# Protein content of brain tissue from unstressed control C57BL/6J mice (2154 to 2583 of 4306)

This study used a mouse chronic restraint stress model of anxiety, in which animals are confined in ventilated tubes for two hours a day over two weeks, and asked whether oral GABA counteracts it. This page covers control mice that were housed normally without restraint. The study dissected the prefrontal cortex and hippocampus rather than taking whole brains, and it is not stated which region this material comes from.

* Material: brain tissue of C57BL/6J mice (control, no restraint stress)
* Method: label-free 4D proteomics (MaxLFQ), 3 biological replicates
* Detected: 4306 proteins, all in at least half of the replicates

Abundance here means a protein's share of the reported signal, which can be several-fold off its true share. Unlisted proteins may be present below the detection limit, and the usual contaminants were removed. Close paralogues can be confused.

2154. Kinectin (Ktn1)	85 ppm
2155. DOMON domain-containing protein FRRS1L (Frrs1l)	85 ppm
2156. LIM domain-containing protein 2 (Limd2)	85 ppm
2157. Guanine nucleotide-exchange factor SEC12 (Preb)	85 ppm
2158. Protein-lysine N-trimethyltransferase SMYD5 (Smyd5)	85 ppm
2159. Osteoclast-stimulating factor 1 (Ostf1)	85 ppm
2160. Alpha-1-syntrophin (Snta1)	85 ppm
2161. Ubiquitin carboxyl-terminal hydrolase 47 (Usp47)	85 ppm
2162. Pirin (Pir)	85 ppm
2163. Mitochondrial potassium channel (Ccdc51)	84 ppm
2164. Oxygen-dependent coproporphyrinogen-III oxidase, mitochondrial (Cpox)	84 ppm
2165. Vesicular integral-membrane protein VIP36 (Lman2)	84 ppm
2166. DDB1- and CUL4-associated factor 8 (Dcaf8)	84 ppm
2167. Protein LYRIC (Mtdh)	84 ppm
2168. GPI-anchor transamidase component PIGT (Pigt)	84 ppm
2169. Kinesin-like protein KIF3A (Kif3a)	84 ppm
2170. Teneurin-4 (Tenm4)	84 ppm
2171. 1-acyl-sn-glycerol-3-phosphate acyltransferase gamma (Agpat3)	84 ppm
2172. Elongator complex protein 5 (Elp5)	84 ppm
2173. Serine/threonine-protein phosphatase 2A 55 kDa regulatory subunit B delta isoform (Ppp2r2d)	84 ppm
2174. Embigin (Emb)	84 ppm
2175. NudC domain-containing protein 1 (Nudcd1)	84 ppm
2176. Plexin-B1 (Plxnb1)	84 ppm
2177. Arf-GAP with SH3 domain, ANK repeat and PH domain-containing protein 2 (Asap2)	84 ppm
2178. Long-chain-fatty-acid--CoA ligase 1 (Acsl1)	84 ppm
2179. Rho GTPase-activating protein 39 (Arhgap39)	84 ppm
2180. Pyridoxal-dependent decarboxylase domain-containing protein 1 (Pdxdc1)	84 ppm
2181. Poly(U)-binding-splicing factor PUF60 (Puf60)	84 ppm
2182. TAR DNA-binding protein 43 (Tardbp)	83 ppm
2183. Small ribosomal subunit protein uS5m (Mrps5)	83 ppm
2184. Mitofusin-2 (Mfn2)	83 ppm
2185. SH2/SH3 adapter protein Nck1 (Nck1)	83 ppm
2186. F-box-like/WD repeat-containing protein TBL1XR1 (Tbl1xr1)	83 ppm
2187. Death-associated protein kinase 3 (Dapk3)	83 ppm
2188. E3 ubiquitin-protein ligase NEDD4-like (Nedd4l)	83 ppm
2189. Multiple inositol polyphosphate phosphatase 1 (Minpp1)	83 ppm
2190. SH2 domain-containing protein 5 (Sh2d5)	83 ppm
2191. Evolutionarily conserved signaling intermediate in Toll pathway, mitochondrial (Ecsit)	83 ppm
2192. Ras-related protein Rab-12 (Rab12)	83 ppm
2193. Calcium/calmodulin-dependent protein kinase type 1 (Camk1)	83 ppm
2194. Trafficking protein particle complex subunit 11 (Trappc11)	83 ppm
2195. Golgi SNAP receptor complex member 1 (Gosr1)	83 ppm
2196. Tubulin--tyrosine ligase (Ttl)	83 ppm
2197. Ribosome maturation protein SBDS (Sbds)	83 ppm
2198. Phosphatidylinositol 3,4,5-trisphosphate-dependent Rac exchanger 1 protein (Prex1)	83 ppm
2199. Thioredoxin reductase 1, cytoplasmic (Txnrd1)	83 ppm
2200. Calpain-1 catalytic subunit (Capn1)	83 ppm
2201. Casein kinase I isoform alpha (Csnk1a1)	82 ppm
2202. Chondroitin sulfate proteoglycan 5 (Cspg5)	82 ppm
2203. Methylcrotonoyl-CoA carboxylase beta chain, mitochondrial (Mccc2)	82 ppm
2204. Adipocyte plasma membrane-associated protein (Apmap)	82 ppm
2205. Probable ATP-dependent RNA helicase DDX46 (Ddx46)	82 ppm
2206. Autotaxin (Enpp2)	82 ppm
2207. Histone-lysine N-methyltransferase 2D (Kmt2d)	82 ppm
2208. Kinesin-associated protein 3 (Kifap3)	82 ppm
2209. Transmembrane protein 201 (Tmem201)	82 ppm
2210. Signal transducing adapter molecule 1 (Stam)	82 ppm
2211. Phosphatidylserine lipase ABHD16A (Abhd16a)	82 ppm
2212. Ceruloplasmin (Cp)	82 ppm
2213. Glutamate receptor ionotropic, kainate 2 (Grik2)	82 ppm
2214. Putative RNA-binding protein Luc7-like 2 (Luc7l2)	82 ppm
2215. Rootletin (Crocc)	82 ppm
2216. Synaptosomal-associated protein 29 (Snap29)	82 ppm
2217. Serine/threonine-protein kinase PAK 5 (Pak5)	82 ppm
2218. Aldehyde dehydrogenase family 3 member B1 (Aldh3b1)	82 ppm
2219. Huntingtin-interacting protein 1 (Hip1)	82 ppm
2220. Protein disulfide-isomerase A4 (Pdia4)	82 ppm
2221. ER membrane protein complex subunit 3 (Emc3)	82 ppm
2222. 2-amino-3-ketobutyrate coenzyme A ligase, mitochondrial (Gcat)	82 ppm
2223. Zinc finger protein 330 (Znf330)	82 ppm
2224. RuvB-like 1 (Ruvbl1)	82 ppm
2225. Tyrosine-protein phosphatase non-receptor type 1 (Ptpn1)	82 ppm
2226. Cullin-4B (Cul4b)	81 ppm
2227. Eukaryotic initiation factor 4A-III (Eif4a3)	81 ppm
2228. Methyl-CpG-binding protein 2 (Mecp2)	81 ppm
2229. Chromobox protein homolog 3 (Cbx3)	81 ppm
2230. Splicing factor 3B subunit 1 (Sf3b1)	81 ppm
2231. Zinc transporter ZIP10 (Slc39a10)	81 ppm
2232. Transcriptional regulator ATRX (Atrx)	81 ppm
2233. Serine/threonine-protein kinase STK11 (Stk11)	81 ppm
2234. Nicotinamide phosphoribosyltransferase (Nampt)	81 ppm
2235. FACT complex subunit SSRP1 (Ssrp1)	81 ppm
2236. Protein kinase C delta type (Prkcd)	81 ppm
2237. NAD(P)H oxidoreductase RTN4IP1, mitochondrial (Rtn4ip1)	81 ppm
2238. Mitochondrial import inner membrane translocase subunit TIM44 (Timm44)	81 ppm
2239. Calcium-binding protein 39-like (Cab39l)	81 ppm
2240. Mitochondrial-processing peptidase subunit beta (Pmpcb)	81 ppm
2241. Monofunctional C1-tetrahydrofolate synthase, mitochondrial (Mthfd1l)	81 ppm
2242. Small ribosomal subunit protein uS2 (Rpsa)	81 ppm
2243. Trafficking protein particle complex subunit 1 (Trappc1)	81 ppm
2244. Fatty acid CoA ligase Acsl3 (Acsl3)	81 ppm
2245. Ubiquitin carboxyl-terminal hydrolase 11 (Usp11)	81 ppm
2246. TBC1 domain family member 24 (Tbc1d24)	81 ppm
2247. Cytosolic purine 5'-nucleotidase (Nt5c2)	81 ppm
2248. Sorting nexin-18 (Snx18)	80 ppm
2249. Testican-2 (Spock2)	80 ppm
2250. U1 small nuclear ribonucleoprotein C (Snrpc)	80 ppm
2251. Breakpoint cluster region protein (Bcr)	80 ppm
2252. Serine/arginine-rich splicing factor 5 (Srsf5)	80 ppm
2253. Dehydrogenase/reductase SDR family member 1 (Dhrs1)	80 ppm
2254. TBC1 domain family member 17 (Tbc1d17)	80 ppm
2255. Inter alpha-trypsin inhibitor, heavy chain 4 (Itih4)	80 ppm
2256. AP-3 complex subunit sigma-2 (Ap3s2)	80 ppm
2257. Nuclear receptor coactivator 5 (Ncoa5)	80 ppm
2258. Fermitin family homolog 2 (Fermt2)	80 ppm
2259. Phosphoacetylglucosamine mutase (Pgm3)	80 ppm
2260. SNW domain-containing protein 1 (Snw1)	80 ppm
2261. Capping protein, Arp2/3 and myosin-I linker protein 2 (Carmil2)	80 ppm
2262. BRO1 domain-containing protein BROX (Brox)	80 ppm
2263. m7GpppX diphosphatase (Dcps)	80 ppm
2264. Costars family protein ABRACL (Abracl)	80 ppm
2265. Dual E2 ubiquitin-conjugating enzyme/E3 ubiquitin-protein ligase BIRC6 (Birc6)	80 ppm
2266. Brefeldin A-inhibited guanine nucleotide-exchange protein 2 (Arfgef2)	79 ppm
2267. Translation initiation factor eIF2B subunit delta (Eif2b4)	79 ppm
2268. Small ribosomal subunit protein eS17 (Rps17)	79 ppm
2269. Patatin-like phospholipase domain-containing protein 6 (Pnpla6)	79 ppm
2270. E3 ubiquitin-protein ligase LRSAM1 (Lrsam1)	79 ppm
2271. Bifunctional phosphoribosylaminoimidazole carboxylase/phosphoribosylaminoimidazole succinocarboxamide synthetase (Paics)	79 ppm
2272. Bis(5'-nucleosyl)-tetraphosphatase [asymmetrical] (Nudt2)	79 ppm
2273. BAG family molecular chaperone regulator 5 (Bag5)	79 ppm
2274. ADP-ribose pyrophosphatase, mitochondrial (Nudt9)	79 ppm
2275. Glutaryl-CoA dehydrogenase, mitochondrial (Gcdh)	79 ppm
2276. Acyl-CoA:lysophosphatidylglycerol acyltransferase 1 (Lpgat1)	79 ppm
2277. NAD(P)H-hydrate epimerase (Naxe)	79 ppm
2278. Cystine/glutamate transporter (Slc7a11)	79 ppm
2279. ER membrane protein complex subunit 5 (Mmgt1)	79 ppm
2280. Small ribosomal subunit protein mS27 (Mrps27)	79 ppm
2281. Oligoribonuclease, mitochondrial (Rexo2)	79 ppm
2282. Glycogenin-1 (Gyg1)	79 ppm
2283. Protein phosphatase 1 regulatory subunit 21 (Ppp1r21)	79 ppm
2284. Disks large-associated protein 1 (Dlgap1)	79 ppm
2285. PALM2-AKAP2 fusion protein (Pakap)	79 ppm
2286. Ferritin light chain 1 (Ftl1)	78 ppm
2287. Voltage-dependent calcium channel subunit alpha-2/delta-2 (Cacna2d2)	78 ppm
2288. Calmodulin-regulated spectrin-associated protein 2 (Camsap2)	78 ppm
2289. ATP synthase mitochondrial F1 complex assembly factor 1 (Atpaf1)	78 ppm
2290. Syntaxin-18 (Stx18)	78 ppm
2291. Sorting nexin-3 (Snx3)	78 ppm
2292. Pre-mRNA-processing-splicing factor 8 (Prpf8)	78 ppm
2293. E3 ubiquitin-protein ligase ARIH1 (Arih1)	78 ppm
2294. Protein kinase C-binding protein NELL2 (Nell2)	78 ppm
2295. Leucine-rich repeat-containing protein 47 (Lrrc47)	78 ppm
2296. Glutaredoxin-1 (Glrx)	78 ppm
2297. PDZ domain-containing protein GIPC1 (Gipc1)	78 ppm
2298. DIS3-like exonuclease 2 (Dis3l2)	78 ppm
2299. Liprin-alpha-2 (Ppfia2)	78 ppm
2300. H(+)/Cl(-) exchange transporter 6 (Clcn6)	78 ppm
2301. STE20-related kinase adapter protein alpha (Strada)	77 ppm
2302. DnaJ homolog subfamily B member 1 (Dnajb1)	77 ppm
2303. Protein arginine N-methyltransferase 5 (Prmt5)	77 ppm
2304. COP9 signalosome complex subunit 7a (Cops7a)	77 ppm
2305. Transportin-2 (Tnpo2)	77 ppm
2306. Prefoldin subunit 5 (Pfdn5)	77 ppm
2307. Vacuolar protein sorting-associated protein 33B (Vps33b)	77 ppm
2308. Splicing factor 3B subunit 5 (Sf3b5)	77 ppm
2309. NACHT and WD repeat domain-containing protein 2 (Nwd2)	77 ppm
2310. PiggyBac transposable element-derived protein 5 (Pgbd5)	77 ppm
2311. Fasciculation and elongation protein zeta-1 (Fez1)	77 ppm
2312. WD repeat-containing protein 54 (Wdr54)	77 ppm
2313. Proteasomal ubiquitin receptor ADRM1 (Adrm1)	77 ppm
2314. Annexin A2 (Anxa2)	77 ppm
2315. Glucosidase 2 subunit beta (Prkcsh)	77 ppm
2316. E3 ubiquitin-protein ligase HECTD1 (Hectd1)	77 ppm
2317. SUN domain-containing protein 1 (Sun1)	77 ppm
2318. DnaJ homolog subfamily B member 11 (Dnajb11)	77 ppm
2319. Large ribosomal subunit protein eL6 (Rpl6)	77 ppm
2320. Pre-mRNA-splicing factor SPF27 (Bcas2)	77 ppm
2321. Eukaryotic translation initiation factor 1A, X-chromosomal (Eif1ax)	77 ppm
2322. Surfeit locus protein 4 (Surf4)	76 ppm
2323. Transportin-3 (Tnpo3)	76 ppm
2324. COMM domain-containing protein 3 (Commd3)	76 ppm
2325. Thioredoxin, mitochondrial (Txn2)	76 ppm
2326. Gem-associated protein 5 (Gemin5)	76 ppm
2327. Signal transducer and activator of transcription 1 (Stat1)	76 ppm
2328. Thioredoxin domain-containing protein 17 (Txndc17)	76 ppm
2329. WD40 repeat-containing protein SMU1 (Smu1)	76 ppm
2330. RNA-binding Raly-like protein (Ralyl)	76 ppm
2331. Zinc finger protein 638 (Znf638)	76 ppm
2332. Kinesin light chain 2 (Klc2)	76 ppm
2333. Disheveled-associated activator of morphogenesis 2 (Daam2)	76 ppm
2334. MICOS complex subunit Mic27 (Apool)	76 ppm
2335. Thiopurine S-methyltransferase (Tpmt)	76 ppm
2336. Vitronectin (Vtn)	76 ppm
2337. Protein PRRC2A (Prrc2a)	76 ppm
2338. Protein phosphatase 1G (Ppm1g)	76 ppm
2339. Tripartite motif-containing protein 46 (Trim46)	76 ppm
2340. Calcium homeostasis endoplasmic reticulum protein (Cherp)	76 ppm
2341. Nuclear pore complex protein Nup160 (Nup160)	76 ppm
2342. Apoptotic chromatin condensation inducer in the nucleus (Acin1)	76 ppm
2343. Serine/threonine-protein kinase WNK2 (Wnk2)	76 ppm
2344. Sorting nexin-4 (Snx4)	75 ppm
2345. Armadillo-like helical domain-containing protein 3 (Armh3)	75 ppm
2346. Neurolysin, mitochondrial (Nln)	75 ppm
2347. WASH complex subunit 5 (Washc5)	75 ppm
2348. E3 ubiquitin-protein ligase TRIM9 (Trim9)	75 ppm
2349. Calponin-3 (Cnn3)	75 ppm
2350. Isopentenyl-diphosphate Delta-isomerase 1 (Idi1)	75 ppm
2351. Ubiquitin carboxyl-terminal hydrolase isozyme L3 (Uchl3)	75 ppm
2352. BCL2/adenovirus E1B 19 kDa protein-interacting protein 3 (Bnip3)	75 ppm
2353. Phospholysine phosphohistidine inorganic pyrophosphate phosphatase (Lhpp)	75 ppm
2354. 5'-3' exonuclease PLD3 (Pld3)	75 ppm
2355. Eukaryotic translation initiation factor 5B (Eif5b)	75 ppm
2356. TNF receptor-associated factor 3 (Traf3)	75 ppm
2357. Phosphatidylserine synthase 1 (Ptdss1)	75 ppm
2358. Vacuolar protein sorting-associated protein 18 homolog (Vps18)	75 ppm
2359. Trafficking protein particle complex subunit 9 (Trappc9)	75 ppm
2360. ADP-dependent glucokinase (Adpgk)	75 ppm
2361. Adenylosuccinate synthetase isozyme 2 (Adss2)	75 ppm
2362. Golgi to ER traffic protein 4 homolog (Get4)	75 ppm
2363. Jouberin (Ahi1)	75 ppm
2364. Serine/threonine-protein phosphatase 5 (Ppp5c)	75 ppm
2365. Phosphatidylinositol 5-phosphate 4-kinase type-2 alpha (Pip4k2a)	75 ppm
2366. Sarcolemmal membrane-associated protein (Slmap)	75 ppm
2367. E3 ubiquitin-protein ligase MIB1 (Mib1)	75 ppm
2368. Ribosomal protein S6 kinase alpha-5 (Rps6ka5)	75 ppm
2369. Endoplasmic reticulum lectin 1 (Erlec1)	75 ppm
2370. Neuropilin-2 (Nrp2)	75 ppm
2371. Inositol-3-phosphate synthase 1 (Isyna1)	75 ppm
2372. GPI-anchor transamidase component PIGS (Pigs)	75 ppm
2373. CUE domain-containing protein 2 (Cuedc2)	75 ppm
2374. Coatomer subunit gamma-1 (Copg1)	75 ppm
2375. Girdin (Ccdc88a)	75 ppm
2376. Synaptotagmin-17 (Syt17)	75 ppm
2377. Dynactin subunit 3 (Dctn3)	75 ppm
2378. Vitamin D-binding protein (Gc)	74 ppm
2379. G protein-coupled receptor kinase 3 (Grk3)	74 ppm
2380. Mitogen-activated protein kinase 9 (Mapk9)	74 ppm
2381. Cell cycle control protein 50A (Tmem30a)	74 ppm
2382. Regulation of nuclear pre-mRNA domain-containing protein 1A (Rprd1a)	74 ppm
2383. Zinc finger and BTB domain-containing protein 20 (Zbtb20)	74 ppm
2384. Mitochondrial import receptor subunit TOM70 (Tomm70)	74 ppm
2385. Protein scribble homolog (Scrib)	74 ppm
2386. Lysosome-associated membrane glycoprotein 5 (Lamp5)	74 ppm
2387. Brefeldin A-inhibited guanine nucleotide-exchange protein 3 (Arfgef3)	74 ppm
2388. DnaJ homolog subfamily C member 7 (Dnajc7)	74 ppm
2389. Ribose-phosphate pyrophosphokinase 2 (Prps2)	74 ppm
2390. Casein kinase II subunit alpha' (Csnk2a2)	74 ppm
2391. Striatin-interacting protein 1 (Strip1)	74 ppm
2392. Endoplasmic reticulum transmembrane helix translocase (Atp13a1)	74 ppm
2393. NHL repeat-containing protein 2 (Nhlrc2)	74 ppm
2394. Serine/threonine-protein phosphatase 6 catalytic subunit (Ppp6c)	74 ppm
2395. Protein phosphatase inhibitor 2 (Ppp1r2)	74 ppm
2396. Serine/threonine-protein phosphatase 2A 55 kDa regulatory subunit B gamma isoform (Ppp2r2c)	74 ppm
2397. Neuronal vesicle trafficking-associated protein 2 (Nsg2)	74 ppm
2398. Oxysterol-binding protein 1 (Osbp)	74 ppm
2399. Actin-related protein 2/3 complex subunit 1B (Arpc1b)	74 ppm
2400. SWI/SNF-related matrix-associated actin-dependent regulator of chromatin subfamily A member 2 (Smarca2)	74 ppm
2401. Autophagy-related protein 9A (Atg9a)	74 ppm
2402. von Willebrand factor A domain-containing protein 5A (Vwa5a)	73 ppm
2403. ATP-dependent RNA helicase DDX3Y (Ddx3y)	73 ppm
2404. Bone morphogenetic protein receptor type-2 (Bmpr2)	73 ppm
2405. NHP2-like protein 1 (Snu13)	73 ppm
2406. DnaJ homolog subfamily B member 4 (Dnajb4)	73 ppm
2407. Myelin-associated oligodendrocyte basic protein (Mobp)	73 ppm
2408. Disco-interacting protein 2 homolog B (Dip2b)	73 ppm
2409. DNA repair nuclease/redox regulator APEX1 (Apex1)	73 ppm
2410. Gamma-tubulin complex component 3 (Tubgcp3)	73 ppm
2411. Methanethiol oxidase (Selenbp1)	73 ppm
2412. S-adenosylmethionine synthase isoform type-2 (Mat2a)	73 ppm
2413. Thymidine kinase 2, mitochondrial (Tk2)	73 ppm
2414. Synaptotagmin-3 (Syt3)	73 ppm
2415. AT-rich interactive domain-containing protein 1B (Arid1b)	73 ppm
2416. Short/branched chain specific acyl-CoA dehydrogenase, mitochondrial (Acadsb)	73 ppm
2417. Phosphorylase b kinase regulatory subunit alpha, skeletal muscle isoform (Phka1)	73 ppm
2418. N-alpha-acetyltransferase 30 (Naa30)	73 ppm
2419. GTP-binding protein 1 (Gtpbp1)	73 ppm
2420. Core histone macro-H2A.1 (Macroh2a1)	73 ppm
2421. Protein MEMO1 (Memo1)	73 ppm
2422. BAG family molecular chaperone regulator 1 (Bag1)	73 ppm
2423. Integral membrane protein 2C (Itm2c)	73 ppm
2424. Serine/threonine-protein kinase Nek1 (Nek1)	73 ppm, detected in 2 of 3
2425. Protein kinase C zeta type (Prkcz)	72 ppm
2426. Mitochondrial fission process protein 1 (Mtfp1)	72 ppm
2427. F-box/WD repeat-containing protein 11 (Fbxw11)	72 ppm
2428. Syndetin (Vps50)	72 ppm
2429. Gamma-glutamylcyclotransferase (Ggct)	72 ppm
2430. Small nuclear ribonucleoprotein Sm D1 (Snrpd1)	72 ppm
2431. Protein DEK (Dek)	72 ppm
2432. DCC-interacting protein 13-beta (Appl2)	72 ppm
2433. Glutamate receptor 4 (Gria4)	72 ppm
2434. Inward rectifier potassium channel 13 (Kcnj13)	72 ppm
2435. Complement factor H (Cfh)	72 ppm
2436. Pre-mRNA-processing factor 40 homolog A (Prpf40a)	72 ppm
2437. Rho GTPase-activating protein 21 (Arhgap21)	72 ppm
2438. FAST kinase domain-containing protein 4 (Tbrg4)	72 ppm
2439. Porphobilinogen deaminase (Hmbs)	72 ppm
2440. Sphingosine kinase 2 (Sphk2)	72 ppm
2441. Ribosomal protein eL22-like 1 (Rpl22l1)	72 ppm
2442. Glycogen synthase kinase-3 alpha (Gsk3a)	72 ppm
2443. Tether containing UBX domain for GLUT4 (Aspscr1)	72 ppm
2444. Chromobox protein homolog 5 (Cbx5)	72 ppm
2445. Sodium bicarbonate cotransporter 3 (Slc4a7)	72 ppm
2446. ELAV-like protein 2 (Elavl2)	72 ppm
2447. Ubiquilin-1 (Ubqln1)	72 ppm
2448. ER membrane protein complex subunit 8 (Emc8)	72 ppm
2449. Thioredoxin domain-containing protein 5 (Txndc5)	72 ppm
2450. Transformer-2 protein homolog alpha (Tra2a)	72 ppm
2451. Regulation of nuclear pre-mRNA domain-containing protein 2 (Rprd2)	71 ppm
2452. ER membrane protein complex subunit 4 (Emc4)	71 ppm
2453. Glutathione synthetase (Gss)	71 ppm
2454. E3 ubiquitin-protein ligase TRIM32 (Trim32)	71 ppm
2455. Protein transport protein Sec61 subunit beta (Sec61b)	71 ppm
2456. CAP-Gly domain-containing linker protein 3 (Clip3)	71 ppm
2457. RNA-binding protein Nova-2 (Nova2)	71 ppm
2458. Vacuolar protein sorting-associated protein 8 homolog (Vps8)	71 ppm
2459. Protein DDI1 homolog 2 (Ddi2)	71 ppm
2460. Mitochondrial amidoxime reducing component 2 (Mtarc2)	71 ppm
2461. 5'-AMP-activated protein kinase catalytic subunit alpha-1 (Prkaa1)	71 ppm
2462. Small ribosomal subunit protein mS22 (Mrps22)	71 ppm
2463. Eukaryotic translation initiation factor 4B (Eif4b)	71 ppm
2464. Solute carrier family 12 member 6 (Slc12a6)	71 ppm
2465. Immunoglobulin heavy constant mu (Ighm)	71 ppm
2466. Carbonyl reductase [NADPH] 3 (Cbr3)	71 ppm
2467. Far upstream element-binding protein 1 (Fubp1)	71 ppm
2468. Protein MON2 homolog (Mon2)	71 ppm
2469. Exocyst complex component 4 (Exoc4)	70 ppm
2470. Proteasome activator complex subunit 3 (Psme3)	70 ppm
2471. Aflatoxin B1 aldehyde reductase member 2 (Akr7a2)	70 ppm
2472. Caprin-1 (Caprin1)	70 ppm
2473. Chloride intracellular channel protein 4 (Clic4)	70 ppm
2474. Sortilin-related receptor (Sorl1)	70 ppm
2475. Vacuolar protein sorting-associated protein 11 homolog (Vps11)	70 ppm
2476. Serine/threonine-protein kinase TAO2 (Taok2)	70 ppm
2477. Tyrosine-protein kinase ABL2 (Abl2)	70 ppm
2478. Lupus La protein homolog (Ssb)	70 ppm
2479. Nucleoprotein TPR (Tpr)	70 ppm
2480. E3 ubiquitin-protein ligase Praja-2 (Pja2)	70 ppm
2481. 6-phosphofructo-2-kinase/fructose-2,6-bisphosphatase 2 (Pfkfb2)	70 ppm
2482. Protein diaphanous homolog 2 (Diaph2)	70 ppm
2483. RNA 3'-terminal phosphate cyclase (RtcA)	70 ppm
2484. Nuclear pore complex protein Nup93 (Nup93)	70 ppm
2485. Sodium-coupled neutral amino acid transporter 3 (Slc38a3)	70 ppm
2486. Vesicle-trafficking protein SEC22b (Sec22b)	70 ppm
2487. Neudesin (Nenf)	70 ppm
2488. Rab3 GTPase-activating protein non-catalytic subunit (Rab3gap2)	70 ppm
2489. Shiftless antiviral inhibitor of ribosomal frameshifting protein homolog (Shfl)	70 ppm
2490. Small ribosomal subunit protein mS34 (Mrps34)	70 ppm
2491. Calmodulin-regulated spectrin-associated protein 1 (Camsap1)	69 ppm
2492. Diacylglycerol kinase epsilon (Dgke)	69 ppm
2493. Forkhead box protein K1 (Foxk1)	69 ppm
2494. Filamin-B (Flnb)	69 ppm
2495. ATP-binding cassette sub-family E member 1 (Abce1)	69 ppm
2496. Large neutral amino acids transporter small subunit 2 (Slc7a8)	69 ppm
2497. Leucine--tRNA ligase, cytoplasmic (Lars1)	69 ppm
2498. CTP synthase 1 (Ctps1)	69 ppm
2499. GATOR2 complex protein WDR24 (Wdr24)	69 ppm
2500. Tenascin (Tnc)	69 ppm
2501. Zinc finger C2HC domain-containing protein 1A (Zc2hc1a)	69 ppm
2502. PI-PLC X domain-containing protein 3 (Plcxd3)	69 ppm
2503. Calcipressin-1 (Rcan1)	69 ppm
2504. E3 ubiquitin-protein ligase TRIP12 (Trip12)	69 ppm
2505. Protein argonaute-2 (Ago2)	69 ppm
2506. Vacuolar protein sorting-associated protein 41 homolog (Vps41)	69 ppm
2507. Adenylosuccinate synthetase isozyme 1 (Adss1)	69 ppm
2508. Collagen alpha-1(IV) chain (Col4a1)	69 ppm
2509. NADH-ubiquinone oxidoreductase chain 1 (Mtnd1)	69 ppm
2510. Chaperone Ric-8A (Ric8a)	69 ppm
2511. Annexin A3 (Anxa3)	69 ppm
2512. Protein FAM98A (Fam98a)	69 ppm
2513. Mitogen-activated protein kinase kinase kinase kinase 3 (Map4k3)	69 ppm
2514. Small ribosomal subunit protein eS28 (Rps28)	68 ppm
2515. SPRY domain-containing protein 4 (Spryd4)	68 ppm
2516. 26S proteasome regulatory subunit 8 (Psmc5)	68 ppm
2517. Large ribosomal subunit protein uL3m (Mrpl3)	68 ppm
2518. Contactin-3 (Cntn3)	68 ppm
2519. Citron Rho-interacting kinase (Cit)	68 ppm
2520. Protein phosphatase 1 regulatory inhibitor subunit 16B (Ppp1r16b)	68 ppm
2521. CUGBP Elav-like family member 1 (Celf1)	68 ppm
2522. Small ribosomal subunit protein uS15 (Rps13)	68 ppm
2523. Peptidyl-prolyl cis-trans isomerase FKBP8 (Fkbp8)	68 ppm
2524. Citramalyl-CoA lyase, mitochondrial (Clybl)	68 ppm
2525. N-chimaerin (Chn1)	68 ppm
2526. NAD kinase 2, mitochondrial (Nadk2)	68 ppm
2527. Serine/threonine-protein phosphatase 2A 56 kDa regulatory subunit beta isoform (Ppp2r5b)	68 ppm
2528. Transport and Golgi organization 2 homolog (Tango2)	68 ppm
2529. Guanine nucleotide-binding protein subunit beta-4 (Gnb4)	68 ppm
2530. COP9 signalosome complex subunit 7b (Cops7b)	68 ppm
2531. Polypeptide N-acetylgalactosaminyltransferase 16 (Galnt16)	68 ppm
2532. Protein S100-B (S100b)	68 ppm
2533. Quinone oxidoreductase-like protein 2 (Cryzl2)	68 ppm
2534. Dipeptidyl peptidase 9 (Dpp9)	68 ppm
2535. Kinesin-like protein KIF1B (Kif1b)	68 ppm
2536. ATP-dependent RNA helicase SUPV3L1, mitochondrial (Supv3l1)	68 ppm
2537. Regulator of G-protein signaling 10 (Rgs10)	68 ppm
2538. Cyclin-dependent kinase 18 (Cdk18)	68 ppm
2539. ATP-binding cassette sub-family F member 1 (Abcf1)	68 ppm
2540. Proteasome adapter and scaffold protein ECM29 (Ecpas)	68 ppm
2541. Complement C1q subcomponent subunit B (C1qb)	67 ppm
2542. Elongator complex protein 2 (Elp2)	67 ppm
2543. Trafficking protein particle complex subunit 14 (Trappc14)	67 ppm
2544. Matrix metalloproteinase-17 (Mmp17)	67 ppm
2545. E3 ubiquitin-protein ligase HECTD3 (Hectd3)	67 ppm
2546. Protein ERGIC-53 (Lman1)	67 ppm
2547. Non-lysosomal glucosylceramidase (Gba2)	67 ppm
2548. ATP-dependent RNA helicase DHX30 (Dhx30)	67 ppm
2549. Coiled-coil domain-containing protein 6 (Ccdc6)	67 ppm
2550. Presenilin-associated rhomboid-like protein, mitochondrial (Parl)	67 ppm
2551. Small glutamine-rich tetratricopeptide repeat-containing protein beta (Sgtb)	67 ppm
2552. Myc-associated zinc finger protein (Maz)	67 ppm
2553. E3 ubiquitin-protein ligase synoviolin (Syvn1)	67 ppm
2554. ADP-ribosylation factor-like protein 6 (Arl6)	67 ppm
2555. Large neutral amino acids transporter small subunit 4 (Slc43a2)	67 ppm
2556. Multifunctional protein CAD (Cad)	67 ppm
2557. 5'-3' exoribonuclease 2 (Xrn2)	67 ppm
2558. Wolframin (Wfs1)	67 ppm
2559. Small ribosomal subunit protein uS17m (Mrps17)	67 ppm
2560. Pyrroline-5-carboxylate reductase 2 (Pycr2)	67 ppm
2561. Probable arginine--tRNA ligase, mitochondrial (Rars2)	67 ppm
2562. Folate receptor alpha (Folr1)	67 ppm
2563. Transcription elongation factor SPT5 (Supt5h)	67 ppm
2564. Iron-sulfur cluster transfer protein NUBPL (Nubpl)	67 ppm
2565. Synergin gamma (Synrg)	67 ppm
2566. Catenin delta-1 (Ctnnd1)	67 ppm
2567. F-box/LRR-repeat protein 15 (Fbxl15)	67 ppm
2568. NudC domain-containing protein 2 (Nudcd2)	67 ppm
2569. Tetratricopeptide repeat protein 1 (Ttc1)	67 ppm
2570. Rho guanine nucleotide exchange factor 25 (Arhgef25)	67 ppm
2571. Transmembrane protein 43 (Tmem43)	67 ppm
2572. SH2B adapter protein 1 (Sh2b1)	66 ppm
2573. T-complex protein 11-like protein 1 (Tcp11l1)	66 ppm
2574. tRNA N6-adenosine threonylcarbamoyltransferase (Osgep)	66 ppm
2575. Fucose mutarotase (Fuom)	66 ppm
2576. Plasma membrane calcium-transporting ATPase 4 (Atp2b4)	66 ppm
2577. Receptor-type tyrosine-protein phosphatase gamma (Ptprg)	66 ppm
2578. Phosphatidylserine synthase 2 (Ptdss2)	66 ppm
2579. Stonin-2 (Ston2)	66 ppm
2580. ADP-ribosylhydrolase ARH3 (Adprs)	66 ppm
2581. Growth hormone-inducible transmembrane protein (Ghitm)	66 ppm
2582. Phosphatidylglycerophosphatase and protein-tyrosine phosphatase 1 (Ptpmt1)	66 ppm
2583. Mitochondrial import inner membrane translocase subunit Tim9 (Timm9)	66 ppm